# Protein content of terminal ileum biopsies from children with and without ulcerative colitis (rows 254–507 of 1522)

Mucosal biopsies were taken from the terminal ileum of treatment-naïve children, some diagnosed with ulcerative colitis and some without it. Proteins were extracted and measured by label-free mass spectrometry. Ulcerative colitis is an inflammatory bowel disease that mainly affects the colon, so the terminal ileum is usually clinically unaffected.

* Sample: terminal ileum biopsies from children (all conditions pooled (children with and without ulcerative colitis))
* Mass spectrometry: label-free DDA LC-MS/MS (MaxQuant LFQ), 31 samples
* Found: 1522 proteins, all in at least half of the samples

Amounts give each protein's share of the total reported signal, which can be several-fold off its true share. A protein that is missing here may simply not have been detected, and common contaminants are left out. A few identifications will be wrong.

rank,symbol,accession,protein name,abundance (%),seen in
254,GANAB,Q14697,Neutral alpha-glucosidase AB,0.06,31/31
255,RBP2,P50120,Retinol-binding protein 2,0.059,30/31
256,SQOR,Q9Y6N5,"Sulfide:quinone oxidoreductase, mitochondrial",0.059,31/31
257,ASS1,P00966,Argininosuccinate synthase,0.059,31/31
258,B2M,P61769,Beta-2-microglobulin,0.059,31/31
259,RPL7,P18124,Large ribosomal subunit protein uL30,0.059,31/31
260,AOC3,Q16853,Amine oxidase [copper-containing] 3,0.059,31/31
261,TXNDC5,Q8NBS9,Thioredoxin domain-containing protein 5,0.059,31/31
262,A2M,P01023,Alpha-2-macroglobulin,0.059,31/31
263,SFN,P31947,14-3-3 protein sigma,0.059,28/31
264,PRDX3,P30048,"Thioredoxin-dependent peroxide reductase, mitochondrial",0.058,31/31
265,COX4I1,P13073,"Cytochrome c oxidase subunit 4 isoform 1, mitochondrial",0.058,31/31
266,CCT8,P50990,T-complex protein 1 subunit theta,0.058,31/31
267,CAPZB,P47756,F-actin-capping protein subunit beta,0.057,31/31
268,CAT,P04040,Catalase,0.057,31/31
269,RPS9,P46781,Small ribosomal subunit protein uS4,0.057,31/31
270,AKR1C3,P42330,Aldo-keto reductase family 1 member C3,0.056,31/31
271,CTSG,P08311,Cathepsin G,0.056,31/31
272,COTL1,Q14019,Coactosin-like protein,0.056,31/31
273,RPL6,Q02878,Large ribosomal subunit protein eL6,0.056,31/31
274,RAB11B,Q15907,Ras-related protein Rab-11B,0.056,31/31
275,ACTR3,P61158,Actin-related protein 3,0.055,31/31
276,ATP2A2,P16615,Sarcoplasmic/endoplasmic reticulum calcium ATPase 2,0.055,31/31
277,RAN,P62826,GTP-binding nuclear protein Ran,0.055,31/31
278,RPS3,P23396,Small ribosomal subunit protein uS3,0.055,31/31
279,ETFA,P13804,"Electron transfer flavoprotein subunit alpha, mitochondrial",0.055,31/31
280,MYO1D,O94832,Unconventional myosin-Id,0.054,31/31
281,RHOC,P08134,Rho-related GTP-binding protein RhoC,0.054,31/31
282,TPM2,P07951,Tropomyosin beta chain,0.054,31/31
283,RPS18,P62269,Small ribosomal subunit protein uS13,0.054,31/31
284,SCP2,P22307,Sterol carrier protein 2,0.053,31/31
285,TFF3,Q07654,Trefoil factor 3,0.053,26/31
286,RPS4X/RPS4Y2,P62701,"Small ribosomal subunit protein eS4, X isoform",0.053,31/31
287,OTC,P00480,"Ornithine transcarbamylase, mitochondrial",0.053,31/31
288,RPS19,P39019,Small ribosomal subunit protein eS19,0.053,31/31
289,RAB7A,P51149,Ras-related protein Rab-7a,0.052,31/31
290,VDAC2,P45880,Non-selective voltage-gated ion channel VDAC2,0.052,31/31
291,MACROH2A1,O75367,Core histone macro-H2A.1,0.052,31/31
292,IMMT,Q16891,MICOS complex subunit MIC60,0.052,31/31
293,TPSAB1/TPSB2,Q15661,Tryptase alpha/beta-1,0.052,31/31
294,C3,P01024,Complement C3,0.052,31/31
295,RPL11,P62913,Large ribosomal subunit protein uL5,0.051,31/31
296,MEP1B,Q16820,Meprin A subunit beta,0.051,31/31
297,RPS11,P62280,Small ribosomal subunit protein uS17,0.05,31/31
298,ATP5PD,O75947,"ATP synthase peripheral stalk subunit d, mitochondrial",0.05,31/31
299,RPL13,P26373,Large ribosomal subunit protein eL13,0.05,31/31
300,DECR1,Q16698,"2,4-dienoyl-CoA reductase [(3E)-enoyl-CoA-producing], mitochondrial",0.05,31/31
301,JUP,P14923,Junction plakoglobin,0.05,31/31
302,UQCRFS1/UQCRFS1P1,P47985,"Cytochrome b-c1 complex subunit Rieske, mitochondrial",0.05,31/31
303,CDH17,Q12864,Cadherin-17,0.05,31/31
304,LRPPRC,P42704,"Leucine-rich PPR motif-containing protein, mitochondrial",0.05,31/31
305,IGHM,P01871,Immunoglobulin heavy constant mu,0.049,31/31
306,ACY1,Q03154,Aminoacylase-1,0.049,30/31
307,RAB1B,Q9H0U4,Ras-related protein Rab-1B,0.049,30/31
308,PDCD6IP,Q8WUM4,Programmed cell death 6-interacting protein,0.049,31/31
309,FGA,P02671,Fibrinogen alpha chain,0.048,31/31
310,HNRNPL,P14866,Heterogeneous nuclear ribonucleoprotein L,0.048,31/31
311,CMPK1,P30085,UMP-CMP kinase,0.048,31/31
312,AK2,P54819,"Adenylate kinase 2, mitochondrial",0.048,31/31
313,HNRNPH1,P31943,Heterogeneous nuclear ribonucleoprotein H,0.048,31/31
314,RPL34,P49207,Large ribosomal subunit protein eL34,0.048,31/31
315,ATP5F1EP2/ATP5F1E,Q5VTU8,"ATP synthase subunit epsilon-like protein, mitochondrial",0.048,31/31
316,CDC42,P60953,Cell division control protein 42 homolog,0.048,31/31
317,EMILIN1,Q9Y6C2,EMILIN-1,0.047,31/31
318,ETFB,P38117,Electron transfer flavoprotein subunit beta,0.047,31/31
319,RPL28,P46779,Large ribosomal subunit protein eL28,0.047,31/31
320,CRIP1,P50238,Cysteine-rich protein 1,0.047,29/31
321,PRKCSH,P14314,Glucosidase 2 subunit beta,0.047,31/31
322,CTNND1,O60716,Catenin delta-1,0.047,31/31
323,RPL8,P62917,Large ribosomal subunit protein uL2,0.047,31/31
324,COPA,P53621,Coatomer subunit alpha,0.046,31/31
325,PTBP1,P26599,Polypyrimidine tract-binding protein 1,0.046,31/31
326,IGHG2,P01859,Immunoglobulin heavy constant gamma 2,0.046,31/31
327,MME,P08473,Neprilysin,0.046,28/31
328,DLD,P09622,"Dihydrolipoyl dehydrogenase, mitochondrial",0.046,31/31
329,FH,P07954,"Fumarate hydratase, mitochondrial",0.045,31/31
330,PARK7,Q99497,Parkinson disease protein 7,0.045,31/31
331,CCT7,Q99832,T-complex protein 1 subunit eta,0.045,31/31
332,UGDH,O60701,UDP-glucose 6-dehydrogenase,0.044,31/31
333,BCAP31,P51572,B-cell receptor-associated protein 31,0.044,31/31
334,ALDH9A1,P49189,4-trimethylaminobutyraldehyde dehydrogenase,0.044,31/31
335,RPS13,P62277,Small ribosomal subunit protein uS15,0.044,31/31
336,RBMX,P38159,"RNA-binding motif protein, X chromosome",0.044,31/31
337,YWHAG,P61981,14-3-3 protein gamma,0.044,31/31
338,LYZ,P61626,Lysozyme C,0.043,31/31
339,ECI1,P42126,"Enoyl-CoA delta isomerase 1, mitochondrial",0.043,29/31
340,GSTO1,P78417,Glutathione S-transferase omega-1,0.043,31/31
341,RPL5,P46777,Large ribosomal subunit protein uL18,0.043,31/31
342,GMDS,O60547,"GDP-mannose 4,6 dehydratase",0.043,31/31
343,UGP2,Q16851,UTP--glucose-1-phosphate uridylyltransferase,0.042,31/31
344,MGAM,O43451,Maltase-glucoamylase,0.042,30/31
345,PIGR,P01833,Polymeric immunoglobulin receptor,0.042,31/31
346,CCT3,P49368,T-complex protein 1 subunit gamma,0.042,31/31
347,ARPC4,P59998,Actin-related protein 2/3 complex subunit 4,0.042,31/31
348,RPLP0/RPLP0P6,P05388,Large ribosomal subunit protein uL10,0.042,31/31
349,SOD1,P00441,Superoxide dismutase [Cu-Zn],0.042,31/31
350,LMNB2,Q03252,Lamin-B2,0.041,31/31
351,ACADS,P16219,"Short-chain specific acyl-CoA dehydrogenase, mitochondrial",0.041,30/31
352,GPA33,Q99795,Cell surface A33 antigen,0.041,30/31
353,SLC25A24,Q6NUK1,Mitochondrial adenyl nucleotide antiporter SLC25A24,0.041,31/31
354,CMBL,Q96DG6,Carboxymethylenebutenolidase homolog,0.041,31/31
355,ALDH18A1,P54886,Delta-1-pyrroline-5-carboxylate synthase,0.041,31/31
356,SDHB,P21912,"Succinate dehydrogenase [ubiquinone] iron-sulfur subunit, mitochondrial",0.041,31/31
357,COPB2,P35606,Coatomer subunit beta',0.041,31/31
358,DHX9,Q08211,ATP-dependent RNA helicase A,0.041,31/31
359,EIF5A/EIF5A2/EIF5AL1,P63241,Eukaryotic translation initiation factor 5A-1,0.041,30/31
360,CCT2,P78371,T-complex protein 1 subunit beta,0.041,31/31
361,CLC,Q05315,Galectin-10,0.041,30/31
362,CCT4,P50991,T-complex protein 1 subunit delta,0.04,31/31
363,FGG,P02679,Fibrinogen gamma chain,0.04,31/31
364,DHRS11,Q6UWP2,Dehydrogenase/reductase SDR family member 11,0.04,31/31
365,ATP5F1C,P36542,"ATP synthase F(1) complex subunit gamma, mitochondrial",0.04,31/31
366,HNRNPD,Q14103,Heterogeneous nuclear ribonucleoprotein D0,0.04,31/31
367,ARHGDIA,P52565,Rho GDP-dissociation inhibitor 1,0.04,31/31
368,PRKDC,P78527,DNA-dependent protein kinase catalytic subunit,0.04,31/31
369,IDH3A,P50213,"Isocitrate dehydrogenase [NAD] subunit alpha, mitochondrial",0.04,31/31
370,DDC,P20711,Aromatic-L-amino-acid decarboxylase,0.039,31/31
371,PGD,P52209,"6-phosphogluconate dehydrogenase, decarboxylating",0.039,31/31
372,AIFM1,O95831,"Apoptosis-inducing factor 1, mitochondrial",0.039,31/31
373,RNPEP,Q9H4A4,Aminopeptidase B,0.039,31/31
374,PSMA1,P25786,Proteasome subunit alpha type-1,0.039,31/31
375,NME2/NME2P1,P22392,Nucleoside diphosphate kinase B,0.038,31/31
376,PSMA3,P25788,Proteasome subunit alpha type-3,0.038,31/31
377,HP1BP3,Q5SSJ5,Heterochromatin protein 1-binding protein 3,0.037,31/31
378,GLOD4,Q9HC38,Glyoxalase domain-containing protein 4,0.037,31/31
379,CYC1,P08574,"Cytochrome c1, heme protein, mitochondrial",0.037,31/31
380,LDHB,P07195,L-lactate dehydrogenase B chain,0.037,31/31
381,HSD17B4,P51659,Peroxisomal multifunctional enzyme type 2,0.037,31/31
382,ABCB1,P08183,ATP-dependent translocase ABCB1,0.037,31/31
383,DDX17,Q92841,Probable ATP-dependent RNA helicase DDX17,0.037,31/31
384,FABP5,Q01469,Fatty acid-binding protein 5,0.037,31/31
385,CAND1,Q86VP6,Cullin-associated NEDD8-dissociated protein 1,0.037,31/31
386,CAPN1,P07384,Calpain-1 catalytic subunit,0.036,31/31
387,PTMA,P06454,Prothymosin alpha,0.036,31/31
388,XPNPEP2,O43895,Xaa-Pro aminopeptidase 2,0.036,30/31
389,ACTN1,P12814,Alpha-actinin-1,0.036,31/31
390,IGHG3,P01860,Immunoglobulin heavy constant gamma 3,0.036,31/31
391,ARCN1,P48444,Coatomer subunit delta,0.036,31/31
392,SEPTIN2,Q15019,Septin-2,0.036,31/31
393,GSR,P00390,"Glutathione reductase, mitochondrial",0.036,31/31
394,CTNNB1,P35222,Catenin beta-1,0.036,31/31
395,ITLN1,Q8WWA0,Intelectin-1,0.036,27/31
396,ANXA11,P50995,Annexin A11,0.036,31/31
397,DPEP1,P16444,Dipeptidase 1,0.036,30/31
398,FHL1,Q13642,Four and a half LIM domains protein 1,0.035,31/31
399,RPL14,P50914,Large ribosomal subunit protein eL14,0.035,31/31
400,RPL18A,Q02543,Large ribosomal subunit protein eL20,0.035,31/31
401,TST,Q16762,Thiosulfate sulfurtransferase,0.035,31/31
402,HLA-A,P04439,"HLA class I histocompatibility antigen, A alpha chain",0.035,31/31
403,MPST,P25325,3-mercaptopyruvate sulfurtransferase,0.035,31/31
404,GNAI2,P04899,Guanine nucleotide-binding protein G(i) subunit alpha-2,0.035,31/31
405,ITGB1,P05556,Integrin beta-1,0.035,31/31
406,CAPZA1,P52907,F-actin-capping protein subunit alpha-1,0.035,31/31
407,PLA2G2A,P14555,"Phospholipase A2, membrane associated",0.035,31/31
408,RPL30,P62888,Large ribosomal subunit protein eL30,0.035,31/31
409,RAB2A,P61019,Ras-related protein Rab-2A,0.034,31/31
410,TCP1,P17987,T-complex protein 1 subunit alpha,0.034,31/31
411,DPYSL2,Q16555,Dihydropyrimidinase-related protein 2,0.034,31/31
412,PGM1,P36871,Phosphoglucomutase-1,0.034,31/31
413,EIF4A1,P60842,Eukaryotic initiation factor 4A-I,0.034,31/31
414,GOT1,P17174,"Aspartate aminotransferase, cytoplasmic",0.034,31/31
415,SUCLA2,Q9P2R7,"Succinate--CoA ligase [ADP-forming] subunit beta, mitochondrial",0.034,31/31
416,NDUFS1,P28331,"NADH-ubiquinone oxidoreductase 75 kDa subunit, mitochondrial",0.034,31/31
417,RPL31,P62899,Large ribosomal subunit protein eL31,0.034,31/31
418,RPL10,P27635,Large ribosomal subunit protein uL16,0.034,30/31
419,HKDC1,Q2TB90,Hexokinase HKDC1,0.034,31/31
420,RPS27A,P62979,Ubiquitin-ribosomal protein eS31 fusion protein,0.034,31/31
421,RPL15,P61313,Large ribosomal subunit protein eL15,0.034,31/31
422,FN1,P02751,Fibronectin,0.033,31/31
423,RPL23A,P62750,Large ribosomal subunit protein uL23,0.033,31/31
424,PFKL,P17858,"ATP-dependent 6-phosphofructokinase, liver type",0.033,31/31
425,MEP1A,Q16819,Meprin A subunit alpha,0.033,30/31
426,CANX,P27824,Calnexin,0.033,31/31
427,ANXA7,P20073,Annexin A7,0.032,31/31
428,NDUFS3,O75489,"NADH dehydrogenase [ubiquinone] iron-sulfur protein 3, mitochondrial",0.032,31/31
429,SRSF2,Q01130,Serine/arginine-rich splicing factor 2,0.032,31/31
430,GOT2,P00505,"Aspartate aminotransferase, mitochondrial",0.032,31/31
431,SLC25A1,P53007,"Tricarboxylate transport protein, mitochondrial",0.032,30/31
432,RPL23,P62829,Large ribosomal subunit protein uL14,0.032,31/31
433,DPYSL3,Q14195,Dihydropyrimidinase-related protein 3,0.032,31/31
434,LIMA1,Q9UHB6,LIM domain and actin-binding protein 1,0.032,31/31
435,PAPSS2,O95340,Bifunctional 3'-phosphoadenosine 5'-phosphosulfate synthase 2,0.032,31/31
436,COL14A1,Q05707,Collagen alpha-1(XIV) chain,0.032,31/31
437,OGDH,Q02218,2-oxoglutarate dehydrogenase complex component E1,0.032,31/31
438,GNA11,P29992,Guanine nucleotide-binding protein subunit alpha-11,0.032,31/31
439,SND1,Q7KZF4,Staphylococcal nuclease domain-containing protein 1,0.031,31/31
440,HNRNPA3,P51991,Heterogeneous nuclear ribonucleoprotein A3,0.031,30/31
441,CTSB,P07858,Cathepsin B,0.031,31/31
442,ECHS1,P30084,"Enoyl-CoA hydratase, mitochondrial",0.031,30/31
443,GNB1,P62873,Guanine nucleotide-binding protein G(I)/G(S)/G(T) subunit beta-1,0.031,26/31
444,XRCC5,P13010,X-ray repair cross-complementing protein 5,0.031,31/31
445,NNT,Q13423,"NAD(P) transhydrogenase, mitochondrial",0.031,31/31
446,KPNB1,Q14974,Importin subunit beta-1,0.031,31/31
447,KHSRP,Q92945,Far upstream element-binding protein 2,0.031,31/31
448,SEC22B,O75396,Vesicle-trafficking protein SEC22b,0.03,31/31
449,ERP44,Q9BS26,Endoplasmic reticulum resident protein 44,0.03,31/31
450,S100A10,P60903,Protein S100-A10,0.03,31/31
451,RPS14,P62263,Small ribosomal subunit protein uS11,0.03,30/31
452,GSTK1,Q9Y2Q3,Glutathione S-transferase kappa 1,0.03,31/31
453,PABPC1,P11940,Polyadenylate-binding protein 1,0.03,31/31
454,CALD1,Q05682,Caldesmon,0.03,30/31
455,PRDX6,P30041,Peroxiredoxin-6,0.03,31/31
456,RPL10A,P62906,Large ribosomal subunit protein uL1,0.03,31/31
457,RPS8,P62241,Small ribosomal subunit protein eS8,0.03,31/31
458,DLST,P36957,"Dihydrolipoyllysine-residue succinyltransferase component of 2-oxoglutarate dehydrogenase complex, mitochondrial",0.029,31/31
459,RPS16,P62249,Small ribosomal subunit protein uS9,0.029,31/31
460,EEF1D,P29692,Elongation factor 1-delta,0.029,31/31
461,STIP1,P31948,Stress-induced-phosphoprotein 1,0.029,31/31
462,RPS15A,P62244,Small ribosomal subunit protein uS8,0.029,31/31
463,SEPTIN7,Q16181,Septin-7,0.029,31/31
464,HBD,P02042,Hemoglobin subunit delta,0.029,31/31
465,RALY,Q9UKM9,RNA-binding protein Raly,0.029,31/31
466,SEPTIN9,Q9UHD8,Septin-9,0.029,31/31
467,PBLD,P30039,Phenazine biosynthesis-like domain-containing protein,0.029,28/31
468,ATP5MG,O75964,"ATP synthase F(0) complex subunit g, mitochondrial",0.029,31/31
469,ATP5IF1,Q9UII2,"ATPase inhibitor, mitochondrial",0.028,31/31
470,CD9,P21926,CD9 antigen,0.028,30/31
471,AP2B1,P63010,AP-2 complex subunit beta,0.028,31/31
472,YWHAH,Q04917,14-3-3 protein eta,0.028,31/31
473,SERBP1,Q8NC51,SERPINE1 mRNA-binding protein 1,0.028,31/31
474,HINT1,P49773,Adenosine 5'-monophosphoramidase HINT1,0.027,31/31
475,OGN,P20774,Mimecan,0.027,31/31
476,GFPT1,Q06210,Glutamine--fructose-6-phosphate aminotransferase [isomerizing] 1,0.027,31/31
477,SRSF3,P84103,Serine/arginine-rich splicing factor 3,0.027,31/31
478,POF1B,Q8WVV4,Protein POF1B,0.027,31/31
479,HYOU1,Q9Y4L1,Hypoxia up-regulated protein 1,0.027,31/31
480,LTA4H,P09960,Leukotriene A-4 hydrolase,0.027,31/31
481,SAR1A,Q9NR31,Small COPII coat GTPase SAR1A,0.027,31/31
482,RPL19,P84098,Large ribosomal subunit protein eL19,0.027,31/31
483,ADH5,P11766,Alcohol dehydrogenase class-3,0.027,31/31
484,RPS10,P46783,Small ribosomal subunit protein eS10,0.026,30/31
485,AHCY,P23526,Adenosylhomocysteinase,0.026,31/31
486,HNRNPR,O43390,Heterogeneous nuclear ribonucleoprotein R,0.026,31/31
487,STT3A,P46977,Dolichyl-diphosphooligosaccharide--protein glycosyltransferase subunit STT3A,0.026,31/31
488,ARPC3,O15145,Actin-related protein 2/3 complex subunit 3,0.026,31/31
489,CPT1A,P50416,"Carnitine O-palmitoyltransferase 1, liver isoform",0.026,31/31
490,RPS25,P62851,Small ribosomal subunit protein eS25,0.026,31/31
491,PSAP,P07602,Prosaposin,0.026,31/31
492,RTN4,Q9NQC3,Reticulon-4,0.026,31/31
493,PTGR1,Q14914,Prostaglandin reductase 1,0.026,31/31
494,SRSF1,Q07955,Serine/arginine-rich splicing factor 1,0.026,31/31
495,REEP6,Q96HR9,Receptor expression-enhancing protein 6,0.026,26/31
496,XRCC6,P12956,X-ray repair cross-complementing protein 6,0.026,31/31
497,RPL29,P47914,Large ribosomal subunit protein eL29,0.025,31/31
498,TMPO,P42167,"Lamina-associated polypeptide 2, isoforms beta/gamma",0.025,31/31
499,ACLY,P53396,ATP-citrate synthase,0.025,31/31
500,ACTR2,P61160,Actin-related protein 2,0.025,31/31
501,ADH1C,P00326,Alcohol dehydrogenase 1C,0.025,31/31
502,TMSB4X,P62328,Thymosin beta-4,0.025,31/31
503,GNG12,Q9UBI6,Guanine nucleotide-binding protein G(I)/G(S)/G(O) subunit gamma-12,0.025,31/31
504,CTSZ,Q9UBR2,Cathepsin Z,0.025,31/31
505,HEBP1,Q9NRV9,Heme-binding protein 1,0.025,31/31
506,MYL12A/MYL12B,P19105,Myosin regulatory light chain 12A,0.025,31/31
507,AOC1,P19801,Diamine oxidase [copper-containing],0.025,30/31